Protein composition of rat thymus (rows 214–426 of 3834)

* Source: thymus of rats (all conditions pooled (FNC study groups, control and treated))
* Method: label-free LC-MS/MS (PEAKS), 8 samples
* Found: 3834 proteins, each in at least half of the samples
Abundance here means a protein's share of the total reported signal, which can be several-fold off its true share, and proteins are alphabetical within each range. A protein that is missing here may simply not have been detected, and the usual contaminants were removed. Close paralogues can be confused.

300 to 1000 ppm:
symbol	accession	protein_name
Acaa2	A0A0G2K642	3-ketoacyl-CoA thiolase mitochondrial
Acadl	P15650	Long-chain specific acyl-CoA dehydrogenase, mitochondrial
Acly	P16638	ATP-citrate synthase
Adh5	P12711	Alcohol dehydrogenase class-3
Ahnak	A0A0G2JU96	AHNAK nucleoprotein
Ahsg	P24090	Alpha-2-HS-glycoprotein
Aldh9a1	Q9JLJ3	4-trimethylaminobutyraldehyde dehydrogenase
Alyref	D3ZXH7	Aly/REF export factor
Anp32e	Q5XIE0	Acidic leucine-rich nuclear phosphoprotein 32 family member E
Anxa6	Q6IMZ3	Annexin
Aprt	P36972	Adenine phosphoribosyltransferase
Arcn1	Q66H80	Coatomer subunit delta
Arhgef1	E9PTJ8	Rho guanine nucleotide exchange factor 1
Arpc4	B2RZ72	Actin-related protein 2/3 complex subunit 4
Arpc5	Q4KLF8	Actin-related protein 2/3 complex subunit 5
Ass1	P09034	Argininosuccinate synthase
Atp5f1c	P35435	ATP synthase F(1) complex subunit gamma, mitochondrial
Atp5pb	P19511	ATP synthase peripheral stalk subunit b, mitochondrial
Atp5pd	P31399	ATP synthase peripheral stalk subunit d, mitochondrial
Atp6v1b2	P62815	V-type proton ATPase subunit B, brain isoform
Banf1	Q9R1T1	Barrier-to-autointegration factor
Baz1b	G3V661	Bromodomain adjacent to zinc finger domain protein 1B
Blmh	P70645	Bleomycin hydrolase
Btf3	Q5U3Y8	Transcription factor BTF3
Ca1	B0BNN3	Carbonic anhydrase 1
Ca3	P14141	Carbonic anhydrase 3
Cand1	P97536	Cullin-associated NEDD8-dissociated protein 1
Canx	P35565	Calnexin
Capza1	B2GUZ5	F-actin-capping protein subunit alpha-1
Cat	P04762	Catalase
Celf2	Q792H5	CUGBP Elav-like family member 2
Chd4	E9PU01	DNA helicase
Clic1	Q6MG61	Chloride intracellular channel protein 1
Cmpk1	Q4KM73	UMP-CMP kinase
Copb2	Q5M7X1	Coatomer subunit beta'
Coro1b	G3V940	Coronin
Coro7	O35828	Coronin-7
Cox6b1	D3ZD09	Cytochrome c oxidase subunit
Cpsf1	B5DEL2	Cleavage and polyadenylation-specific factor 1
Cs	G3V936	Citrate synthase
Ctsz	Q9R1T3	Cathepsin Z
Cycs	P62898	Cytochrome c, somatic
Dazap1	Q4KLZ3	DAZ associated protein 1 isoform CRA_a
Ddx1	Q641Y8	ATP-dependent RNA helicase DDX1
Ddx17	A0A096MIX2	RNA helicase
Ddx21	Q3B8Q1	Nucleolar RNA helicase 2
Ddx39b	Q63413	Spliceosome RNA helicase Ddx39b
Ddx6	D3ZD73	RNA helicase
Dld	Q6P6R2	Dihydrolipoyl dehydrogenase, mitochondrial
Dnmt1	F1LQT9	DNA (cytosine-5)-methyltransferase
Dock8	F1LPG2	Dedicator of cytokinesis 8
Dpp3	O55096	Dipeptidyl peptidase 3
Dstn	Q7M0E3	Destrin
Eef1b2	A6IPG1	Elongation factor 1-beta
Eftud2	F1LM66	116 kDa U5 small nuclear ribonucleoprotein component
Eif3b	Q4G061	Eukaryotic translation initiation factor 3 subunit B
Eif3c	B5DFC8	Eukaryotic translation initiation factor 3 subunit C
Eif4a3	Q3B8Q2	Eukaryotic initiation factor 4A-III
Elavl1	B5DF91	ELAV-like protein 1
Eloc	P83941	Elongin-C
Esd	B0BNE5	S-formylglutathione hydrolase
Etfa	P13803	Electron transfer flavoprotein subunit alpha, mitochondrial
Fabp4	Q9R290	Adipocyte-type fatty acid-binding protein
Fabp5	P55053	Fatty acid-binding protein 5
Fbl	P22509	rRNA 2'-O-methyltransferase fibrillarin
Fermt3	B2GVB9	Fermitin family member 3
Fkbp4	Q9QVC8	Peptidyl-prolyl cis-trans isomerase FKBP4
Fscn1	P85845	Fascin
Fus	Q5PQK2	FUS RNA-binding protein
G3bp1	D3ZYS7	G3BP stress granule assembly factor 1
Gnai2	Q45QN0	Guanine nucleotide binding protein alpha inhibiting 2
Got1	P13221	Aspartate aminotransferase, cytoplasmic
H1-1	D4A3K5	Histone H1.1
Hadha	Q64428	Trifunctional enzyme subunit alpha, mitochondrial
Hadhb	Q60587	Trifunctional enzyme subunit beta, mitochondrial
Hcls1	Q68FX4	Hematopoietic cell-specific LYN substrate 1
Hdac1	Q4QQW4	Histone deacetylase 1
Hist2h3c2	D3ZJ08	Histone H3
Hmgb1	P63159	High mobility group protein B1
Hnrnpul1	D4A962	Heterogeneous nuclear ribonucleoprotein U-like 1
Hnrnpul2	D4ABT8	Heterogeneous nuclear ribonucleoprotein U-like 2
Hspe1	A0A0G2JTG1	10 kDa heat shock protein mitochondrial
Icam1	Q00238	Intercellular adhesion molecule 1
Idh2	P56574	Isocitrate dehydrogenase [NADP], mitochondrial
Idh3a	Q99NA5	Isocitrate dehydrogenase [NAD] subunit alpha, mitochondrial
Ipo5	D4A781	Importin 5
Itgb2	B2RYB8	Integrin beta
Khdrbs1	Q91V33	KH domain-containing, RNA-binding, signal transduction-associated protein 1
Lck	Q01621	Proto-oncogene tyrosine-protein kinase LCK
Ldhb	P42123	L-lactate dehydrogenase B chain
LOC100912481	A0A0G2K850	RNA-binding protein EWS-like
LOC681410	F1M3H8	Heterogeneous nuclear ribonucleoprotein A0
Lsp1	Q4QQV6	Lymphocyte specific 1 isoform CRA_a
Ly75	D3ZQK8	Lymphocyte antigen 75
Man2a1	P28494	Alpha-mannosidase 2
Mrpl37	Q6AXT0	Large ribosomal subunit protein mL37
Msh2	B1WBQ7	DNA mismatch repair protein
Msh6	D4A0U9	DNA mismatch repair protein
Mvp	Q62667	Major vault protein
Myo1g	A0A0G2K6E3	Myosin IG
Naca	M0R9L0	Nascent polypeptide-associated complex subunit alpha
Nasp	Q66HD3	Nuclear autoantigenic sperm protein
Nsfl1c	O35987	NSFL1 cofactor p47
Nup210	P11654	Nuclear pore membrane glycoprotein 210
Ogdh	Q5XI78	2-oxoglutarate dehydrogenase complex component E1
P4hb	P04785	Protein disulfide-isomerase
Pabpc1	Q9EPH8	Polyadenylate-binding protein 1
Pafah1b1	P63004	Platelet-activating factor acetylhydrolase IB subunit alpha
Park7	O88767	Parkinson disease protein 7 homolog
Pdcd4	B3DM93	Programmed cell death protein 4
Pdia6	A0A0G2JSZ5	Protein disulfide-isomerase A6
Pdlim1	P52944	PDZ and LIM domain protein 1
Pfkp	C7C5T2	ATP-dependent 6-phosphofructokinase
Pgd	P85968	6-phosphogluconate dehydrogenase, decarboxylating
Pgls	P85971	6-phosphogluconolactonase
Pnp	P85973	Purine nucleoside phosphorylase
Ppa1	F7EPH4	Inorganic diphosphatase
Ppm1g	Q8K3W9	Protein phosphatase 1G (Formerly 2C) magnesium-dependent gamma isoform
Prdx6	O35244	Peroxiredoxin-6
Psip1	F1SW39	PC4 and SFRS1 interacting protein 1
Psma3	P18422	Proteasome subunit alpha type-3
Psma4	P21670	Proteasome subunit alpha type-4
Psma7	A0A0G2K0W9	Proteasome subunit alpha type
Psmb10	Q4KM35	Proteasome subunit beta type-10
Psmb2	P40307	Proteasome subunit beta type-2
Psmb3	P40112	Proteasome subunit beta type-3
Psmb4	G3V8U9	Proteasome subunit beta
Psmb9	A0A023ILN9	Proteasome subunit beta
Psmc1	P62193	26S proteasome regulatory subunit 4
Psmd1	G3V8B6	26S proteasome non-ATPase regulatory subunit 1
Psmd11	F1LMZ8	26S proteasome non-ATPase regulatory subunit 11
Psmd3	Q5U2S7	Proteasome (Prosome macropain) 26S subunit non-ATPase 3
Psme2	Q63798	Proteasome activator complex subunit 2
Ptbp3	Q9Z118	Polypyrimidine tract-binding protein 3
Ptges3	P83868	Prostaglandin E synthase 3
Ptpn6	A0A0G2K163	Tyrosine-protein phosphatase non-receptor type
Q6LED0	Q6LED0	Histone H3.1
Q6P7S0	Q6P7S0	Pyruvate kinase
Qars1	Q66H61	Glutamine--tRNA ligase
Raly	Q5PQR0	RALY heterogeneous nuclear ribonucleoprotein
Ranbp1	D4A2G9	RAN-binding protein 1
Rars1	P40329	Arginine--tRNA ligase, cytoplasmic
Rbbp4	B5DFB2	RB-binding protein 4 chromatin-remodeling factor
Rbbp7	Q71UF4	Histone-binding protein RBBP7
Rbm39	Q5BJP4	RNA binding motif protein 39
Rpa1	A0A0G2KAT3	Replication protein A subunit
Rpl10	Q6PDV7	Large ribosomal subunit protein uL16
Rpl12	B2RYU2	60S ribosomal protein L12
Rpl13	P41123	Large ribosomal subunit protein eL13
Rpl13a	Q5RK10	60S ribosomal protein L13a
Rpl14	B5DEM5	60S ribosomal protein L14
Rpl17	P24049	Large ribosomal subunit protein uL22
Rpl18	P12001	Large ribosomal subunit protein eL18
Rpl19	P84100	Large ribosomal subunit protein eL19
Rpl23	P62832	Large ribosomal subunit protein uL14
Rpl27a	P18445	Large ribosomal subunit protein uL15
Rpl31	P62902	Large ribosomal subunit protein eL31
Rpl32	P62912	Large ribosomal subunit protein eL32
Rpl7a	F1M013	60S ribosomal protein L7a
Rplp2	P02401	Large ribosomal subunit protein P2
Rpn1	Q6P7A7	Dolichyl-diphosphooligosaccharide--protein glycosyltransferase subunit 1
Rps10	P63326	Small ribosomal subunit protein eS10
Rps13	P62278	Small ribosomal subunit protein uS15
Rps2	P27952	Small ribosomal subunit protein uS5
Rps24	A0A0H2UHH9	40S ribosomal protein S24
Rps26	P62856	Small ribosomal subunit protein eS26
Rps3	P62909	Small ribosomal subunit protein uS3
Rps5	B0BN81	40S ribosomal protein S5
Rps6	M0RD75	40S ribosomal protein S6
Rps7	B5DEL9	40S ribosomal protein S7
Rps9	P29314	Small ribosomal subunit protein uS4
Rrm1	Q5U2Q5	Ribonucleoside-diphosphate reductase
RT1-Bu	Q70RH8	MHC class II antigen
Sdha	Q920L2	Succinate dehydrogenase [ubiquinone] flavoprotein subunit, mitochondrial
Sec31a	Q9Z2Q1	Protein transport protein Sec31A
Sept6	B5DFG5	Septin
Serbp1	Q6AXS5	SERPINE1 mRNA-binding protein 1
Serpina1	A0A0G2JZ73	Alpha-1-antiproteinase
Sf1	F1LSC3	Splicing factor 1
Sf3a1	D3ZQM0	Splicing factor 3a subunit 1
Sf3b2	D3ZMS1	Splicing factor 3b subunit 2
Sh3bgrl3	B2RZ27	SH3 domain-binding glutamic acid-rich-like protein 3
Shmt2	Q5U3Z7	Serine hydroxymethyltransferase
Smarca5	F1LNL2	SWI/SNF related matrix associated actin dependent regulator of chromatin subfamily a member 5 (Predicted) isoform CRA_a
Smc1a	F1LSS1	Structural maintenance of chromosomes protein
Smc3	D4A1B9	Structural maintenance of chromosomes protein
Smc4	F1MAD9	Structural maintenance of chromosomes protein
Snd1	Q66X93	Staphylococcal nuclease domain-containing protein 1
Snrnp70	B2RZ74	U1 small nuclear ribonucleoprotein 70 kDa
Snrpd2	B5DES0	Small nuclear ribonucleoprotein Sm D2
Snu13	P55770	NHP2-like protein 1
Srrm2	A0A0G2K2M9	Serine/arginine repetitive matrix 2
Srsf3	A0A0U1RRV7	RCG61099 isoform CRA_b
Ssb	Q66HM7	Lupus La protein homolog
Ssrp1	Q04931	FACT complex subunit SSRP1
Suclg1	P13086	Succinate--CoA ligase [ADP/GDP-forming] subunit alpha, mitochondrial
Supt16h	D4A4J0	FACT complex subunit
Taldo1	Q9EQS0	Transaldolase
Tardbp	I6L9G6	TAR DNA-binding protein 43
Thrap3	Q5M7V8	Thyroid hormone receptor-associated protein 3
Top1	A0A0G2K3V7	DNA topoisomerase I
Tpp2	Q64560	Tripeptidyl-peptidase 2
Tpr	F1MA98	Nucleoprotein TPR
Tuba1c	Q6AYZ1	Tubulin alpha-1C chain
Txnl1	Q920J4	Thioredoxin-like protein 1
Ube2l3	B2RZA9	Ube2l3 protein
Uchl1	Q00981	Ubiquitin carboxyl-terminal hydrolase isozyme L1
Uggt1	Q9JLA3	UDP-glucose:glycoprotein glucosyltransferase 1
Upf1	F1LY19	
Uqcrc2	P32551	Cytochrome b-c1 complex subunit 2, mitochondrial
Usp5	D3ZVQ0	Ubiquitin carboxyl-terminal hydrolase
Usp7	Q4VSI4	Ubiquitin carboxyl-terminal hydrolase 7
Ywhaq	P68255	14-3-3 protein theta